Polr1c (DNA-directed RNA polymerases I and III subunit RPAC1) in Mus musculus

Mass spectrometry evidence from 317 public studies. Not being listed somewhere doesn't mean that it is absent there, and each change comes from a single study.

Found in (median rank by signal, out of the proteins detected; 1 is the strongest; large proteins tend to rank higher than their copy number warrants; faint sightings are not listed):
* morula	#680 of 4300 (2 studies, 580 to 780)
* spermatocytes	#1000 of 7000 (1 study)
* Pfa1 embryonic fibroblasts	#540 of 1900 (1 study)
* spermatogonia	#980 of 5900 (2 studies, 750 to 1200)
* blastocyst	#880 of 4300 (4 studies, 520 to 1300)
* CGR8 cells	#1100 of 6000 (1 study)
* pluripotent stem cells	#1300 of 7000 (1 study)
* retinal progenitor cells	#1100 of 4700 (1 study)
* gastruloids	#1200 of 5000 (1 study)
* Pfa1 cells	#1100 of 4100 (1 study)
* C2C12 cells	#1500 of 7200 (1 study)
* hepatoma cells	#1600 of 8600 (1 study)
* Hepa 1-6 cells	#1400 of 6100 (2 studies, 1200 to 1700)
* Neuro-2a cells	#1500 of 6900 (3 studies, 980 to 1600)
* embryo	#1400 of 5700 (1 study)
* pancreatic cancer organoids	#1300 of 5100 (1 study)
* 8-cell embryo	#1200 of 3900 (2 studies, 780 to 1500)
* embryonic stem cells	#1300 of 5000 (25 studies, middle half 930 to 1800)
* IMG microglial cells	#1700 of 7700 (2 studies, 1300 to 2000)
* pericytes	#1400 of 5000 (1 study)
* CD8+ T cells	#1600 of 6500 (14 studies, middle half 1300 to 2100)
* MH22a cells	#1600 of 6300 (1 study)
* AML12 cells	#1300 of 4100 (3 studies, 480 to 2700)
* J774A.1 cells	#1600 of 5900 (1 study)
* neuroblastoma tumor	#1900 of 8200 (2 studies, 1800 to 2000)
* head	#1600 of 5800 (1 study)
* E0771 cells	#1600 of 6000 (1 study)
* N9 microglia	#1700 of 6300 (1 study)
* CT26 cells	#970 of 2100 (1 study)
* Hoxb8 progenitor cells	#1500 of 4800 (1 study)
* neural stem cells	#1700 of 6000 (2 studies, 1500 to 1900)
* CLU177 cells	#1500 of 4100 (1 study)
* BV-2 cells	#1800 of 6100 (4 studies, 1500 to 2200)
* mammary tumor cells	#1200 of 2700 (1 study)
* MEF cells	#1700 of 5100 (1 study)
* RAW264.7 cells	#1800 of 5700 (2 studies, 1700 to 1900)
* cytotoxic T cells	#1900 of 6600 (5 studies, 1800 to 2800)
* BMA3.1A7 cells	#1800 of 5500 (1 study)
* primary myoblasts	#1700 of 5000 (2 studies, 1200 to 2100)
* preCFU-E bone marrow progenitors	#1600 of 4400 (1 study)
* pancreatic epithelial cells	#1800 of 5400 (1 study)
* muscle stem cells	#2000 of 6900 (1 study)
* mIMCD-3 cells	#1700 of 5100 (2 studies, 1400 to 2000)
* small cell lung cancer cells	#1800 of 5700 (1 study)
* Ba/F3 cells	#1700 of 4900 (3 studies, 1400 to 1900)
* activated B cells	#2200 of 7800 (2 studies, 1600 to 2700)
* thymus	#2200 of 7800 (3 studies, 2100 to 3000)
* lung tumor-derived cells	#1100 of 1800 (1 study)
* immortalized macrophages	#1800 of 4900 (1 study)
* neocortex	#1800 of 5100 (1 study)
* NSC-34 cells	#2100 of 6300 (1 study)
* activated CD4+ T cells	#1800 of 4600 (2 studies, 1600 to 1900)
* somites	#2300 of 7500 (1 study)
* blood progenitor cells	#2500 of 8300 (1 study)
* tenocytes	#2100 of 6200 (1 study)
* testis	#2400 of 7800 (4 studies, 1500 to 2800)
* embryonic fibroblasts	#2100 of 5900 (22 studies, middle half 1600 to 2800)
* round spermatids	#2200 of 6100 (2 studies, 1500 to 2800)
* MutuDC cells	#2200 of 6400 (1 study)
* LM3 cells	#2100 of 5800 (1 study)
* hematopoietic stem cells	#2000 of 5100 (2 studies, 1000 to 3000)
* NCU10K cells	#1700 of 3600 (1 study)
* pancreatic cancer cells	#2400 of 7100 (1 study)
* kidney medullary cells	#1800 of 4200 (1 study)
* NIH-3T3 cells	#1800 of 4300 (7 studies, 810 to 2200)
* T-cell blasts	#1800 of 4100 (1 study)
* anterior presomitic mesoderm	#2500 of 7500 (1 study)
* immortalized bone marrow-derived macrophages	#2000 of 4800 (4 studies, 1300 to 2100)
* muscle satellite cells	#1500 of 2700 (1 study)
* pre-B cells	#1600 of 3100 (1 study)
* preMegE bone marrow progenitors	#1900 of 4200 (1 study)
* intestinal organoids	#2200 of 5300 (2 studies, 1800 to 2500)
* hepatocytes	#2400 of 6600 (3 studies, 2200 to 4800)
* CD4+ T cells	#2600 of 7100 (7 studies, 1900 to 3100)
* spleen T cells	#1800 of 3300 (1 study)
* astrocytes	#2500 of 6800 (2 studies, 1700 to 3300)
* MPC3 cells	#1500 of 2500 (1 study)
* spleen	#2700 of 7800 (8 studies, middle half 2200 to 3300)
* paw skin	#2600 of 6900 (2 studies, 2400 to 2700)
* posterior presomitic mesoderm	#2700 of 7400 (1 study)
* lung adenocarcinoma cells	#2300 of 5500 (1 study)
* microglia	#2600 of 6700 (6 studies, 1600 to 4600)
* hematopoietic progenitor cells	#2600 of 6600 (1 study)
* T cells	#2500 of 6100 (3 studies, 2500 to 3000)
* natural killer cells	#2200 of 4600 (2 studies, 2000 to 2300)
* Th17 cells	#1800 of 3100 (1 study)
* fibroblasts	#2600 of 6400 (2 studies, 2400 to 2800)
* colon	#3000 of 8200 (4 studies, 1800 to 4000)
* late 2-cell embryo	#2400 of 5200 (2 studies, 1800 to 3000)
* podocytes	#2800 of 7400 (1 study)
* forebrain excitatory neurons	#2300 of 4700 (1 study)
* Y1 cells	#2000 of 3400 (1 study)
* Hoxb8-FL cells	#1700 of 2600 (1 study)
* iKras PDAC cells	#2400 of 5100 (1 study)
* LLC cells	#2500 of 5500 (1 study)
* hippocampal neurons	#2900 of 7300 (2 studies, 2600 to 3300)
* naive CD4+ T cells	#2300 of 4500 (1 study)
* jejunum	#2500 of 5400 (3 studies, 2300 to 3000)
* peritoneal macrophages	#2900 of 6800 (1 study)
* Th2 cells	#3000 of 7200 (2 studies, 2500 to 3400)
* bone marrow	#3100 of 7600 (2 studies, 2800 to 3400)
* ovary	#2900 of 6900 (2 studies, 2200 to 3700)
* spleen B cells	#2800 of 5900 (2 studies, 2600 to 3000)
* spinal cord macrophages	#3300 of 8400 (1 study)
* marginal zone B cells	#2600 of 4900 (1 study)
* splenic marginal zone B cells	#2600 of 4900 (1 study)
* mini-oocytes	#2900 of 6000 (1 study)
* soleus muscle	#2500 of 4800 (1 study)
* primary hepatocytes	#2600 of 4900 (2 studies, 2100 to 3100)
* lung tumor	#2800 of 5500 (1 study)
* heart	#2800 of 5400 (4 studies, 1700 to 4100)
* gonadal white adipocytes	#3300 of 7600 (1 study)
* KP-1 cells	#2300 of 3600 (1 study)
* full-grown oocytes	#2500 of 4200 (1 study)
* intestinal crypts	#2400 of 3800 (2 studies, 2200 to 2500)
* skeletal muscle	#3400 of 7500 (2 studies, 2300 to 4500)
* naive CD8+ T cells	#2700 of 4700 (2 studies, 2500 to 2800)
* subcutaneous adipose tissue	#3700 of 8700 (1 study)
* gonadal adipose tissue	#3200 of 6400 (1 study)
* cultured microglia	#3300 of 7000 (1 study)
* spinal cord stem cell cultures	#3500 of 7700 (1 study)
* γδT17 cells	#3100 of 6100 (1 study)
* pancreatic islets	#3700 of 8400 (3 studies, 2500 to 4200)
* B cells	#3200 of 6000 (3 studies, 2200 to 3400)
* macrophages	#3000 of 5500 (2 studies, 2400 to 3600)
* intestinal epithelial cells	#3500 of 7300 (1 study)
* cancer-associated fibroblasts	#3000 of 5500 (1 study)
* induced regulatory T cells	#2500 of 3800 (1 study)
* colon epithelial cells	#3200 of 6200 (2 studies, 1600 to 4900)
* ML-1 cells	#3500 of 7000 (1 study)
* activated splenocytes	#3000 of 5000 (1 study)
* bEnd.3 cells	#3100 of 5300 (2 studies, 2700 to 3500)
* kidney glomerulus	#4000 of 8800 (1 study)
* glomerulus	#3400 of 6300 (3 studies, 3100 to 4000)
* visceral adipose tissue	#4000 of 8700 (1 study)
* colon (Mus musculus with Citrobacter rodentium)	#2900 of 4700 (1 study)
* pancreas	#3700 of 7400 (2 studies)
* midbrain	#3100 of 5100 (1 study)
* forearm bone	#3400 of 6400 (1 study)
* small intestine	#3400 of 6000 (2 studies, 2500 to 4300)
* AML cells	#3300 of 5600 (1 study)
* Paneth cells	#3000 of 4600 (1 study)
* glomeruli	#4400 of 9700 (1 study)
* cerebellum	#3500 of 6000 (2 studies, 3300 to 3700)
* Paneth cells (Mus musculus with Salmonella enterica)	#3000 of 4600 (1 study)
* cortical astrocytes	#3600 of 6500 (1 study)
* kidney	#3800 of 7100 (6 studies, 2100 to 6400)
* MIN6 cells	#4100 of 8300 (1 study)
* large intestine	#3900 of 7300 (1 study)
* B16-F10 cells	#3900 of 7400 (1 study)
* lymph node T cells	#3800 of 7000 (1 study)
* MII oocytes	#3300 of 5200 (2 studies, 3300 to 3400)
* late 1-cell embryo	#3300 of 5200 (2 studies, 3000 to 3700)
* bone marrow-derived macrophages	#3700 of 6300 (5 studies, 2100 to 4200)
* thalamus	#4400 of 8800 (1 study)
* femur	#3700 of 6200 (1 study)
* subcutaneous white adipose tissue	#3700 of 6100 (3 studies, 3600 to 4600)
* liver	#4000 of 6800 (17 studies, middle half 3300 to 4300)
* lung	#4500 of 8400 (5 studies, 2500 to 5300)
* cortical neurons	#3800 of 6000 (3 studies, 3200 to 3900)
* B16 cells	#3700 of 5600 (1 study)
* stomach	#4400 of 7700 (3 studies, 3900 to 4500)
* striatum	#3800 of 5800 (2 studies, 3500 to 4200)
* pelvis	#4000 of 6100 (1 study)
* brown adipose tissue	#4200 of 7000 (2 studies, 4200 to 4300)
* intestine	#4600 of 7800 (2 studies, 4500 to 4600)
* hippocampus	#4200 of 6500 (3 studies, 3000 to 4600)
* splenic red pulp macrophages	#4300 of 6400 (1 study)
* dorsal root ganglion	#5000 of 8800 (2 studies, 4500 to 5600)
* kidney tubules	#4400 of 6600 (1 study)
* brain	#4800 of 7700 (8 studies, middle half 4100 to 5600)
* mast cells	#4500 of 6600 (1 study)
* embryo head	#4900 of 7400 (1 study)
* retina	#4900 of 7300 (3 studies, 3500 to 5100)
* primary neurons	#5600 of 9200 (1 study)
* lung fibroblasts	#4900 of 7100 (1 study)
* thoracic aorta	#5500 of 7900 (1 study)

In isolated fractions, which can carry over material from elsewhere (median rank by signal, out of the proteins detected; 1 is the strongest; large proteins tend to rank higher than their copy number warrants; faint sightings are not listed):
* C2C12 cells, nucleus	#510 of 5800 (1 study)
* mesothelial cells, cytosol	#600 of 4200 (1 study)
* embryonic stem cells, chromatin	#930 of 6100 (2 studies, 260 to 1600)
* embryonic stem cells, nuclear extract	#710 of 3200 (2 studies, 600 to 810)
* embryonic stem cells, nucleus	#1000 of 5400 (2 studies, 980 to 1100)
* small intestinal epithelial cells, cytosol	#1000 of 4900 (1 study)
* stem cells, chromatin	#940 of 4300 (1 study)
* pluripotent stem cells, chromatin	#1100 of 5600 (1 study)
* embryonic stem cells, cytosol	#900 of 3300 (1 study)
* mesothelial cells, membranes	#1200 of 6000 (1 study)
* bone marrow, cytoplasm	#1700 of 7300 (1 study)
* C2C12 cells, cytoplasm	#1800 of 6900 (1 study)
* small intestinal epithelial cells, membranes	#1800 of 6400 (1 study)

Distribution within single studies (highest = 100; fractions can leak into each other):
* blastocyst 100, morula 96, 8-cell embryo 64, 4-cell embryo 44, down to MII oocytes 9
* small intestine 100, bone marrow 89, spleen 79, gonadal adipose tissue 75, down to lung 29
* paw skin 100, dorsal root ganglion 37, sciatic nerve 27, dorsal spinal cord 24
* fractions of 4T1 cells: small extracellular vesicles 100, blebbisomes 48, large extracellular vesicles 48, 2800 g pellet 19

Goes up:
* mouse oocytes and preimplantation embryos | 4-cell embryo vs late 2-cell embryo | 1.8× (n=3)
* primary B cells from mouse lymph nodes, activated in culture | LPS + IL-4 stimulation vs naive | 3.8× (n=3)
* primary B cells from mouse lymph nodes | activated vs naive | 5.2× (n=3)
* CD19+ B cells sorted from lymph nodes of adult C57BL/6 mice | LPS and IL-4 (24 h) vs naive | 2.6× (n=3)
* B cells purified from lymph nodes of adult C57BL/6 mice | anti-CD40 (40 h) vs naive | 1.6× (n=3)
* B cells purified from lymph nodes of adult C57BL/6 mice | anti-CD40 + IL-4 (40 h) vs naive | 2× (n=3)
* B cells purified from lymph nodes of adult C57BL/6 mice | anti-IgM (40 h) vs naive | 3.2× (n=3)
* B cells purified from lymph nodes of adult C57BL/6 mice | anti-IgM + anti-CD40 (40 h) vs naive | 3.5× (n=3); this study has 2 more such comparisons
* sorted CD45-intermediate B220-intermediate IgM-negative pro- and pre-B cell precursors from bone marrow of mice | leukemia with heterozygous mutant IL7R vs control pro/pre-B cells | 1.9× (n=3)
* sorted CD45-intermediate B220-intermediate IgM-negative pro- and pre-B cell precursors from bone marrow of mice | leukemia with homozygous mutant IL7R vs control pro/pre-B cells | 2.1× (n=3)
* primary CD4+ T cells from mice transduced with an empty vector | CD3/CD28 activation for 24 h vs non-stimulated, empty vector | 1.8× (n=4)
* primary CD4+ T cells from mice transduced with an empty vector | CD3/CD28 activation for 48 h vs non-stimulated, empty vector | 2.1× (n=4)
* CD8+ T cells from wild-type mice | CD3/CD28 stimulation for 48 h vs not stimulated, Foxk1 knockout | 2× (n=4)
* EpCAM+ colonic epithelial cells sorted from distal colon of C57BL/6 mice | wild-type C. rodentium-attached cells (6 dpi) vs uninfected | 1.6× (n=3)
* EpCAM+ colonic epithelial cells sorted from distal colon of C57BL/6 mice | CRM12 C. rodentium-attached cells (6 dpi) vs uninfected | 1.5× (n=3)
* mouse embryonic fibroblasts and early iPSC colonies during reprogramming with Yamanaka factors | day 3 vs day 0 of reprogramming, wild-type | 1.9× (n=3)
* mouse embryonic fibroblasts and early iPSC colonies during reprogramming with Yamanaka factors | day 3 vs day 0 of reprogramming, CYLD-deficient | 1.8× (n=3)
* mouse embryonic stem cells (E14TG2a) differentiated towards epiblast-like cells | 48 h of epiblast-like cell induction vs untreated | 1.7× (n=4)
* epiblast-like cells differentiated for 48 h from mouse J1 embryonic stem cells vs naive mouse J1 embryonic stem cells cultured in 2i/LIF | epiblast-like cells (48 h differentiation) vs naive embryonic stem cells, both wild type | 1.6× (n=3)
* kidney of adult male C57BL/6 mice | sepsis-associated acute kidney injury vs sepsis without kidney injury, both 24 h after LPS | 2.2× (n=6)
* kidney of male mice | ischemia-reperfusion injury vs sham, both on control diet | 2× (n=3)
* mouse oocytes and preimplantation embryos | late 2-cell embryo vs late 1-cell embryo | 2× (n=3)
* liver of mice | liver-specific Lonp1 knockout vs wild type | 2.1× (n=3)
* naive CD4+ T cells purified from spleens of mice | 24 h activation with anti-CD3/CD28 vs resting, young mice | 2.6× (n=3)
* primary hepatocytes isolated from liver of adult male C57BL/6NTac mice and 2D-cultured vs liver of adult male C57BL/6NTac mice | 24 h 2D culture of primary hepatocytes vs whole liver | 2.3× (n=8)

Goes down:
* splenic follicular B cells from mice, sorted and activated in culture with anti-IgM and IL-4 for 24 h | Myc knockout vs control | 2.1× (n=3)
* primary B cells from mouse lymph nodes | MYCi361 vs untreated, both activated | 1.6× (n=3)
* single pre-implantation mouse embryos | mTOR inhibitor (2 days) vs normal E4.5 | 1.5× (n=5)
* membrane fraction of bone marrow cells from INR leukemic mice co-cultured with bone marrow endothelial cells | Compound 27 Elovl1 inhibitor (7 days) vs vehicle | 2.1× (n=3)
* brain of C57BL/6J mice | 4 weeks vs 1 week of age | 2.3× (n=9)
* neutrophils differentiated from mouse Hoxb8 cells for 4 days vs mouse Hoxb8 cell-derived progenitors, before differentiation | day 4 neutrophils vs day 0 progenitors, control cells | 7.4× (n=3)
* mini-gut organoids grown from mouse Lgr5+ intestinal stem cells in Matrigel | differentiated enterocyte-like state (Wnt inhibition with IWP-2) vs crypt-like state (Wnt stimulation with CHIR99021) | 1.6× (n=3)
* mini-gut organoids grown in Matrigel from mouse Lgr5+ intestinal stem cells | differentiated (Wnt inhibition, IWP-2) vs crypt-like (Wnt stimulation, CHIR99021) | 1.6× (n=3)
* mouse MH22a hepatoma cells | tirapazamine-resistant subline (kept in 5 µM tirapazamine) vs parental line | 1.5× (n=3)
* mouse NIH-3T3 fibroblasts | valinomycin vs vehicle | 3.1× (n=3)
* oocytes isolated from mouse ovaries | postnatal day 5 vs day 2 | 1.6× (n=6)
* oocytes isolated from mouse ovaries | postnatal day 15 vs day 10 | 2.6× (n=6)
* primary myoblasts isolated from mouse gastrocnemius muscle and expanded in culture | ERK inhibitor (24 h) vs DMSO | 1.9× (n=3)
* right ventricle of mice | Pkp2 conditional knockout vs control | 1.4× (n=5)
* spleen of C57BL/6J mice | 4 weeks vs 1 week of age | 1.5× (n=10)

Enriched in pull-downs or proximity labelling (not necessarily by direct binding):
* affinity pull-downs from cultured mouse cells | wild-type bait pull-down vs control pull-down | 4.5× (n=3)
* affinity pull-downs from cultured mouse cells | TUBA4A pull-down vs GFP alone | 3× (n=8)
* anti-FLAG pull-downs from crosslinked chromatin of mouse embryonic stem cells | wild-type Morc3-3xFLAG rescue pull-down vs untagged control pull-down | quantified only in Morc3 wt rescue (n=3)
* nucleic acid affinity pull-downs from lysates of mouse RAW 264.7 macrophages | poly(A:U) vs poly(U) | 66× (n=4)

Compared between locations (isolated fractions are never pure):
* Mus musculus | Lgr5-high cells vs Lgr5-low cells | 1.6× higher (n=12)
* Mus musculus | pDC vs cDC1 | 1.9× lower (n=4)
* Mus musculus T-cell blasts | TIS vs parental cell lysate | quantified only in CD4 T cells (n=3)
* Mus musculus T-cell blasts | TIS vs parental cell lysate | quantified only in CD8 T cells (n=3)
* Mus musculus T-cell blasts | exosomes vs parental cell lysate | 1.7× lower (n=3)